**Homo sapiens Cdc42 effector protein 4 (CDC42EP4) (entries 1 to 290 of 581)**

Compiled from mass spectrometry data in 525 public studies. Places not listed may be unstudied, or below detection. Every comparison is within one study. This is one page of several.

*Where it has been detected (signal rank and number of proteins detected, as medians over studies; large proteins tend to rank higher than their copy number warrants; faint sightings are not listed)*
- neural retina [no. 130 of 810 (1 study)]
- motor cortex [no. 460 of 3000 (1 study)]
- gingival fibroblasts (Homo sapiens with Human alphaherpesvirus 1) [no. 670 of 5200 (1 study)]
- LPS141 cells [no. 980 of 6600 (1 study)]
- mammary xenograft tumor (Homo sapiens with Mus musculus) [no. 1200 of 8100 (1 study)]
- chorionic villus [no. 350 of 680 (1 study)]
- skin tumor [no. 1100 of 6500 (1 study)]
- glioblastoma tumor [no. 800 of 3100 (1 study)]
- MD55A3 cells [no. 1400 of 7700 (1 study)]
- prostate tumor orthograft (Homo sapiens with Mus musculus) [no. 910 of 3100 (1 study)]
- hippocampus [no. 1100 of 4100 (4 studies, 800 to 1700)]
- iPSC-derived retinal pigment epithelium [no. 1600 of 7600 (1 study)]
- 2-cell embryo [no. 1400 of 6100 (1 study)]
- MAST109 cells [no. 1700 of 8700 (1 study)]
- brain [no. 1300 of 4900 (4 studies, 260 to 1400)]
- LGG275 astrocytoma cells [no. 1400 of 5300 (1 study)]
- hippocampal graft (Homo sapiens with Mus musculus) [no. 1700 of 7600 (1 study)]
- glioblastoma [no. 1300 of 4300 (4 studies, 670 to 5700)]
- BeWo b30 cells [no. 1200 of 4000 (1 study)]
- KCNR cells [no. 1900 of 8700 (1 study)]
- Mast97 cells [no. 1900 of 8700 (1 study)]
- spleen [no. 1200 of 3200 (1 study)]
- high-grade glioma [no. 1200 of 3500 (2 studies, 910 to 1500)]
- synovial fibroblasts [no. 1600 of 6000 (1 study)]
- pluripotent stem cell-derived neurons [no. 1300 of 4100 (1 study)]
- pericytes (Homo sapiens with Severe acute respiratory syndrome coronavirus 2) [no. 1700 of 6500 (1 study)]
- white matter [no. 1500 of 5200 (2 studies, 660 to 2400)]
- middle temporal gyrus [no. 1200 of 3200 (1 study)]
- cerebellum [no. 1300 of 3500 (4 studies, 880 to 2400)]
- pericytes (Homo sapiens with Human immunodeficiency virus 1 with Severe acute respiratory syndrome coronavirus 2) [no. 1800 of 6500 (1 study)]
- U-87 MG cells [no. 1900 of 7400 (3 studies, 1800 to 3700)]
- tonsil [no. 1600 of 5000 (1 study)]
- premotor cortex [no. 1400 of 3700 (1 study)]
- iPSC-derived neural cells [no. 2200 of 8300 (1 study)]
- frontal lobe [no. 1300 of 3000 (1 study)]
- iPSC-derived dopaminergic neurons [no. 2300 of 8800 (1 study)]
- SK-OV-3 cells [no. 1400 of 2900 (3 studies, 460 to 2500)]
- double-positive cells [no. 1900 of 5800 (1 study)]
- cerebral organoids [no. 2100 of 6500 (6 studies, 820 to 3200)]
- iPSC-derived astrocytes [no. 2100 of 6900 (3 studies, 1600 to 3400)]
- induced hepatocytes [no. 2000 of 5900 (1 study)]
- tumor [no. 2100 of 6200 (1 study)]
- KM12 cells [no. 2200 of 6700 (1 study)]
- entorhinal cortex [no. 1800 of 4800 (1 study)]
- differentiated neural progenitor cells [no. 2100 of 5900 (1 study)]
- telencephalic organoids [no. 2100 of 5900 (1 study)]
- SNU-387 cells [no. 2200 of 6300 (2 studies, 2100 to 2200)]
- adrenal gland [no. 2000 of 5600 (2 studies, 1900 to 2200)]
- ovary [no. 1700 of 3600 (2 studies, 1500 to 1800)]
- iPSC-derived neuronal cells [no. 2400 of 7600 (1 study)]
- sensorimotor cortex [no. 1600 of 3200 (1 study)]
- MDA-MB-468 cells [no. 2100 of 5400 (4 studies, 1700 to 3000)]
- HCA2 fibroblasts [no. 1300 of 2000 (1 study)]
- nasal mucosa [no. 1800 of 4000 (1 study)]
- SGBS preadipocytes [no. 1400 of 2600 (1 study)]
- germinal vesicle oocytes [no. 2200 of 6000 (1 study)]
- olfactory bulb [no. 1500 of 2700 (1 study)]
- skin fibroblasts [no. 1800 of 4100 (5 studies, 1000 to 3100)]
- skin [no. 1700 of 3400 (3 studies, 1300 to 3400)]
- T24 cells [no. 2500 of 7700 (2 studies, 2500 to 2600)]
- NB1 cells [no. 2700 of 8300 (2 studies, 2400 to 3000)]
- temporal cortex [no. 2100 of 4800 (2 studies, 2000 to 2100)]
- midbrain organoids [no. 2000 of 4400 (2 studies, 1400 to 2500)]
- differentiated neurons [no. 1700 of 3200 (1 study)]
- melanoma cells [no. 2400 of 6100 (2 studies, 2100 to 2600)]
- pericytes [no. 2400 of 6500 (1 study)]
- left ventricle [no. 2300 of 5800 (2 studies, 1200 to 3500)]
- kidney organoids [no. 1900 of 3800 (2 studies, 1700 to 2100)]
- T47D cells [no. 2400 of 5900 (3 studies, 2000 to 2900)]
- BT-549 cells [no. 2600 of 7000 (3 studies, 2400 to 3000)]
- neurons [no. 2400 of 5800 (1 study)]
- hepatic stellate cells [no. 2500 of 6400 (1 study)]
- OE19 cells [no. 1800 of 3200 (1 study)]
- medulloblastoma [no. 2700 of 7700 (2 studies, 1900 to 3600)]
- cortical organoids [no. 2200 of 4900 (3 studies, 1500 to 2400)]
- SK-BR-3 cells [no. 2100 of 4500 (2 studies, 2000 to 2300)]
- left ventricle myocardium [no. 1700 of 2800 (1 study)]
- neural progenitor cells [no. 2700 of 7300 (3 studies, 1700 to 3900)]
- dermis [no. 1600 of 2500 (2 studies)]
- dental pulp stem cells [no. 2100 of 4400 (1 study)]
- ERα-CALUX cells [no. 2200 of 4700 (1 study)]
- jejunal enteroids [no. 2600 of 6700 (1 study)]
- parietal cortex [no. 2000 of 3700 (1 study)]
- colorectal tumor [no. 2900 of 8000 (2 studies, 1800 to 4000)]
- HFFF2 cells [no. 2700 of 6700 (1 study)]
- CA1 region of hippocampus [no. 2400 of 5300 (1 study)]
- HL-60 cells [no. 2000 of 3800 (1 study)]
- SUM159PT cells [no. 2500 of 6000 (4 studies, 1200 to 3700)]
- perirhinal cortex [no. 2300 of 4900 (1 study)]
- iris [no. 1700 of 2800 (1 study)]
- cultured breast cell line [no. 2800 of 6900 (1 study)]
- iPSC-derived neurons [no. 2800 of 6900 (5 studies, 890 to 4300)]
- QH cells [no. 2000 of 3500 (1 study)]
- colon submucosa/wall [no. 1800 of 3000 (1 study)]
- cerebral cortex [no. 2600 of 6200 (2 studies, 2000 to 3300)]
- GSC456 glioblastoma stem cells [no. 2800 of 7000 (1 study)]
- U2OS cells [no. 2700 of 6500 (14 studies, middle half 2300 to 3300)]
- RCC4 cells [no. 2700 of 6300 (1 study)]
- MCF10A cells [no. 2900 of 7200 (5 studies, 1400 to 4400)]
- SK-N-BE(2)-C cells [no. 2300 of 4700 (1 study)]
- HT-29 cells [no. 3100 of 8300 (4 studies, 2700 to 4200)]
- DAOY cells [no. 2900 of 7000 (1 study)]
- VL-17A cells [no. 2700 of 6100 (1 study)]
- urinary bladder [no. 2300 of 4600 (1 study)]
- lung tumor [no. 2900 of 6800 (2 studies, 2300 to 3400)]
- head and neck squamous cell carcinoma tumor [no. 3400 of 9200 (1 study)]
- MOLM-13 cells [no. 2800 of 6600 (2 studies, 1900 to 3800)]
- keratinocytes [no. 2300 of 4300 (1 study)]
- Hs 578T cells [no. 2600 of 5500 (1 study)]
- luminal progenitor cells [no. 2700 of 5800 (1 study)]
- pancreatic neuroendocrine neoplasm [no. 3000 of 7000 (1 study)]
- dermal fibroblasts [no. 2700 of 5800 (5 studies, 1600 to 4800)]
- glioma stem cells [no. 3300 of 8500 (2 studies, 2300 to 4300)]
- iPSC-derived midbrain dopaminergic neurons [no. 3000 of 6800 (2 studies)]
- hematopoietic stem cells [no. 2100 of 3500 (1 study)]
- substantia nigra [no. 2600 of 5000 (2 studies, 2200 to 3000)]
- neural stem cells [no. 3400 of 8400 (2 studies, 2700 to 4000)]
- A549 cells (Homo sapiens with Severe acute respiratory syndrome coronavirus 2) [no. 2800 of 6000 (2 studies, 2700 to 3000)]
- breast tumor [no. 2800 of 5800 (2 studies, 2700 to 2900)]
- MEL202 R625G-DEG cells [no. 3300 of 7900 (1 study)]
- NT2 cells [no. 2900 of 6100 (2 studies, 1500 to 4300)]
- frontal cortex [no. 2300 of 3900 (4 studies, 1500 to 2400)]
- dorsolateral prefrontal cortex [no. 2000 of 2800 (1 study)]
- pancreatic islets [no. 2700 of 5200 (2 studies, 1700 to 3600)]
- A1847 cells [no. 2500 of 4400 (1 study)]
- fibroblasts (Homo sapiens with Murine respirovirus) [no. 3200 of 7300 (1 study)]
- bone marrow mesenchymal stromal cells [no. 2800 of 5800 (1 study)]
- KYSE-270 cells [no. 3400 of 8300 (1 study)]
- QBI-293 cells [no. 3100 of 7000 (1 study)]
- osteoblasts [no. 3100 of 7100 (1 study)]
- jejunal mucosa [no. 3000 of 6400 (1 study)]
- LX-2 cells [no. 3200 of 7300 (2 studies, 2700 to 3700)]
- pancreatic cancer cell lines [no. 2200 of 3500 (1 study)]
- nasal epithelium ALI culture (Homo sapiens with Severe acute respiratory syndrome coronavirus 2) [no. 2500 of 4300 (1 study)]
- PSN1 cells [no. 3600 of 8900 (1 study)]
- prefrontal cortex [no. 2700 of 5100 (2 studies, 1000 to 4400)]
- MCF-7 cells [no. 3200 of 7000 (14 studies, middle half 2700 to 3600)]
- AC16 cells [no. 3100 of 6500 (2 studies, 2300 to 3800)]
- 451Lu cells [no. 2400 of 4000 (1 study)]
- Hep3B2.1-7 cells [no. 3100 of 6600 (1 study)]
- iPSC-derived podocytes [no. 2300 of 3400 (1 study)]
- SK-N-BE(2) cells [no. 3200 of 6800 (2 studies)]
- A549 cells [no. 3200 of 6900 (21 studies, middle half 3000 to 3800)]
- nasal epithelium ALI culture [no. 2500 of 4300 (1 study)]
- HMC3 cells [no. 3500 of 8100 (2 studies, 3300 to 3700)]
- blastocyst [no. 3000 of 5800 (1 study)]
- ovarian tumor [no. 3300 of 7300 (3 studies, 2700 to 4400)]
- HFF-1 cells [no. 3300 of 7200 (2 studies)]
- retinal pigment epithelium [no. 3300 of 7100 (1 study)]
- 1BR3-hTERT cells [no. 3400 of 7400 (1 study)]
- fibroblasts [no. 3200 of 6800 (3 studies, 3100 to 3800)]
- A-498 cells [no. 3400 of 7400 (1 study)]
- medulloblastoma tumor [no. 3600 of 8300 (1 study)]
- SK-MEL-2 cells [no. 3200 of 6600 (1 study)]
- adipocytes [no. 2400 of 3700 (2 studies, 2000 to 2800)]
- trophectoderm-like cells [no. 3700 of 8600 (1 study)]
- HepG2 cells [no. 3500 of 7800 (12 studies, middle half 2700 to 4300)]
- PC-3 cells [no. 3500 of 7500 (5 studies, 3000 to 4000)]
- BT-474 cells [no. 3400 of 7300 (2 studies, 3000 to 3800)]
- articular chondrocytes [no. 3400 of 7200 (1 study)]
- brain organoids (Homo sapiens with Oropouche virus) [no. 2900 of 5200 (1 study)]
- metastatic pancreatic ductal adenocarcinoma tumor [no. 3400 of 7000 (1 study)]
- dentate gyrus [no. 2800 of 4900 (1 study)]
- right atrium [no. 2900 of 5200 (2 studies, 2400 to 3500)]
- mammary epithelial and breast cancer cell lines [no. 2700 of 4300 (1 study)]
- occipital cortex [no. 2500 of 3800 (1 study)]
- trophoblast stem cells [no. 2700 of 4400 (1 study)]
- hESC-derived organoids [no. 3400 of 7200 (1 study)]
- HaCaT cells [no. 3500 of 7500 (4 studies, 2100 to 4700)]
- granulosa cells [no. 3100 of 5700 (1 study)]
- cholangiocytes [no. 3600 of 7500 (1 study)]
- lentoid bodies [no. 3900 of 8700 (1 study)]
- A375 cells [no. 3700 of 8000 (5 studies, 2400 to 4400)]
- induced neurons [no. 3400 of 6700 (4 studies, 2000 to 4800)]
- OVCAR-8 cells [no. 3300 of 6300 (2 studies, 2400 to 4200)]
- aortic smooth muscle cells [no. 3000 of 5300 (1 study)]
- BEAS-2B cells [no. 3000 of 5100 (2 studies, 1600 to 4400)]
- bone marrow mesenchymal stem cells [no. 3500 of 7100 (1 study)]
- Huh7 cells (Homo sapiens with MERS coronavirus) [no. 3400 of 6900 (1 study)]
- BT-20 cells [no. 3700 of 8100 (1 study)]
- lung [no. 3900 of 8800 (3 studies, 2400 to 4300)]
- A549-hACE2 cells [no. 3400 of 6700 (1 study)]
- breast [no. 3200 of 5900 (1 study)]
- Huh7 cells [no. 3700 of 7700 (6 studies, 2800 to 5800)]
- MDA-MB-231 cells [no. 3400 of 6400 (14 studies, middle half 2700 to 4000)]
- DLD-1 cells [no. 3800 of 8100 (2 studies, 3400 to 4200)]
- HFFF-TERT fibroblasts (Homo sapiens with Human betaherpesvirus 5) [no. 3700 of 7800 (1 study)]
- colon goblet cells [no. 3500 of 6800 (1 study)]
- colon cancer cells [no. 3300 of 6100 (1 study)]
- NT2-D1 cells [no. 3000 of 5000 (1 study)]
- A549-hACE2 cells (Homo sapiens with Severe acute respiratory syndrome coronavirus 2) [no. 3500 of 6700 (1 study)]
- SH-SY5Y cells [no. 3800 of 8000 (10 studies, middle half 3000 to 4500)]
- skin organoid epidermis [no. 3600 of 7100 (1 study)]
- HCCLM3 cells [no. 3300 of 5800 (1 study)]
- intestinal organoid monolayers (Homo sapiens with microbial community) [no. 3400 of 6300 (1 study)]
- SaOS-2 cells [no. 3200 of 5400 (2 studies, 2600 to 3800)]
- carotid atherosclerotic plaque [no. 2900 of 4400 (1 study)]
- Flp-In 293 cells [no. 3800 of 7700 (1 study)]
- MIA PaCa-2 cells [no. 3900 of 7800 (2 studies, 3400 to 4300)]
- bronchial epithelial cells [no. 3200 of 5500 (1 study)]
- Huh7 cells (Homo sapiens with SARS coronavirus) [no. 3500 of 6500 (1 study)]
- pancreatic cancer cells [no. 3700 of 7000 (2 studies, 3400 to 4000)]
- SW1990 cells [no. 3700 of 7000 (1 study)]
- exocrine pancreas parenchyma [no. 3400 of 5900 (1 study)]
- liver [no. 3700 of 7000 (3 studies, 2900 to 4700)]
- iPSC-derived astrocytes (Homo sapiens with JC polyomavirus) [no. 3800 of 7600 (1 study)]
- LS180 cells [no. 4600 of 11000 (1 study)]
- foreskin fibroblasts [no. 3800 of 7200 (1 study)]
- HEK293T cells [no. 3900 of 7600 (11 studies, middle half 3300 to 4500)]
- embryoid bodies [no. 3800 of 7200 (1 study)]
- DU145 cells [no. 3500 of 6200 (2 studies, 3100 to 3900)]
- bronchial epithelial cells (Homo sapiens with Severe acute respiratory syndrome-related coronavirus) [no. 3300 of 5400 (1 study)]
- transplanted colon organoids [no. 3700 of 6700 (1 study)]
- A549 cells (Homo sapiens with Influenza A virus) [no. 4200 of 8800 (2 studies, 2800 to 5600)]
- HFFF-TERT fibroblasts (Homo sapiens with human cytomegalovirus) [no. 3400 of 5800 (1 study)]
- NCI-H1975 cells [no. 4000 of 7900 (1 study)]
- A431 cells [no. 4000 of 8000 (2 studies, 3500 to 4500)]
- embryonic stem cells [no. 4300 of 9000 (3 studies, 2600 to 4900)]
- H441 cells [no. 4000 of 7700 (2 studies, 3800 to 4100)]
- GAMG cells [no. 3900 of 7400 (1 study)]
- choroid plexus organoids [no. 3600 of 6300 (1 study)]
- IGROV1 cells [no. 3200 of 5200 (1 study)]
- exocrine pancreas [no. 3400 of 5800 (2 studies, 3200 to 3600)]
- HAP1 cells [no. 3900 of 7200 (7 studies, 2900 to 5000)]
- LS174T cells [no. 3500 of 6000 (1 study)]
- K562 cells [no. 3900 of 7300 (9 studies, middle half 3500 to 4900)]
- HCT116 cells [no. 3700 of 6500 (18 studies, middle half 3100 to 4200)]
- giant cell tumor of bone cells [no. 3800 of 7000 (1 study)]
- A549-ACE2 cells (Homo sapiens with Severe acute respiratory syndrome coronavirus 2) [no. 3500 of 5700 (3 studies, 2400 to 3900)]
- SNU-423 cells [no. 3700 of 6600 (1 study)]
- A549 cells (Homo sapiens with Human adenovirus C serotype 5) [no. 3400 of 5600 (1 study)]
- synovial membrane [no. 3800 of 7000 (1 study)]
- enteroids [no. 3700 of 6300 (1 study)]
- Ewing sarcoma cells [no. 4000 of 7300 (1 study)]
- gastric cancer cell lines [no. 4000 of 7500 (1 study)]
- BJ-5ta cells [no. 3700 of 6400 (1 study)]
- HFFF2 cells (Homo sapiens with Human betaherpesvirus 5) [no. 3900 of 6800 (1 study)]
- HPAC cells [no. 3700 of 6100 (1 study)]
- SKOV3-IP1 cells [no. 3700 of 6300 (1 study)]
- A549-ACE2 cells [no. 3500 of 5700 (3 studies, 2400 to 3900)]
- kidney endothelial cells [no. 4300 of 8500 (1 study)]
- EGI-1 cells [no. 3600 of 5800 (1 study)]
- A549 cells (Homo sapiens with Simian adenovirus Y25 with Severe acute respiratory syndrome coronavirus 2) [no. 3800 of 6400 (1 study)]
- valve interstitial cells [no. 4100 of 7600 (1 study)]
- iPSC-derived cardiomyocytes [no. 5000 of 11000 (1 study)]
- kidney tubular epithelial cells [no. 4600 of 9200 (1 study)]
- bronchial epithelial cells (Homo sapiens with Severe acute respiratory syndrome coronavirus 2) [no. 3500 of 5400 (1 study)]
- PANC-1 cells [no. 4200 of 7800 (3 studies, 4200 to 4600)]
- pluripotent stem cells [no. 3600 of 5600 (1 study)]
- U251 cells [no. 3500 of 5400 (3 studies, 2200 to 4100)]
- pancreas [no. 3800 of 6300 (2 studies, 3600 to 4000)]
- HUVEC [no. 4500 of 8900 (2 studies, 3300 to 5700)]
- jejunal enterocytes [no. 3800 of 6200 (1 study)]
- IMR-90 cells [no. 4100 of 7500 (1 study)]
- testis [no. 3600 of 5700 (1 study)]
- KM12L4a cells [no. 3600 of 5600 (1 study)]
- Flp-In T-REx 293 cells [no. 4400 of 8300 (1 study)]
- induced pluripotent stem cells [no. 4200 of 7600 (6 studies, 3400 to 4900)]
- intestinal epithelial cell monolayers [no. 3600 of 5500 (1 study)]
- LNCaP AI cells [no. 4000 of 6700 (1 study)]
- lung endothelial cells [no. 4500 of 8500 (1 study)]
- Caco-2 cells (Homo sapiens with Severe acute respiratory syndrome coronavirus 2) [no. 3900 of 6300 (2 studies, 3100 to 4700)]
- endothelial colony forming cells [no. 4500 of 8300 (1 study)]
- OECM-1 cells [no. 4000 of 6700 (1 study)]
- MCF7 and T47D cells [no. 4300 of 7400 (1 study)]
- osteosarcoma cells [no. 4200 of 7100 (1 study)]
- HUVEC-CS cells [no. 3800 of 5900 (1 study)]
- BLM cells [no. 4400 of 7700 (1 study)]
- SK-MEL-147 cells [no. 4500 of 8000 (1 study)]
- colon organoids [no. 4300 of 7500 (1 study)]
- Caco-2 cells [no. 4200 of 7100 (2 studies, 3900 to 4600)]
- liver metastasis [no. 4200 of 7000 (1 study)]
- HaCaT cells (Homo sapiens with Human alphaherpesvirus 1) [no. 4100 of 6600 (1 study)]
- cardiac endothelial cells [no. 4600 of 8400 (1 study)]
- COR-L24 cells [no. 4700 of 8500 (1 study)]
- LNCaP cells [no. 4200 of 6700 (3 studies, 3600 to 5200)]
- Calu-3 cells (Homo sapiens with Severe acute respiratory syndrome coronavirus 2) [no. 4400 of 7400 (3 studies, 3400 to 4400)]
- NCI-H292 cells [no. 4000 of 6000 (1 study)]
- A549-ACE2 cells (Homo sapiens with Severe acute respiratory syndrome-related coronavirus) [no. 3900 of 5700 (1 study)]
- HEK293 cells [no. 4500 of 7300 (17 studies, middle half 3900 to 4800)]
- Ishikawa cells [no. 4400 of 6800 (1 study)]
- ovarian clear cell carcinoma cells [no. 4200 of 6100 (1 study)]
- cancer-associated fibroblasts [no. 4400 of 6700 (2 studies, 4200 to 4500)]
- urothelial cells (Homo sapiens with BK polyomavirus) [no. 4600 of 7500 (1 study)]
- MRC-5 cells [no. 4100 of 5900 (1 study)]
- OPM-2 cells [no. 4800 of 8100 (1 study)]
- HT-1080 cells [no. 5000 of 8500 (2 studies, 4500 to 5500)]
- Calu-3 cells [no. 4700 of 7400 (2 studies, 4600 to 4700)]
- aortic endothelial cells [no. 5000 of 8600 (1 study)]
- renal proximal tubular epithelial cells (Homo sapiens with BK polyomavirus) [no. 4700 of 7500 (1 study)]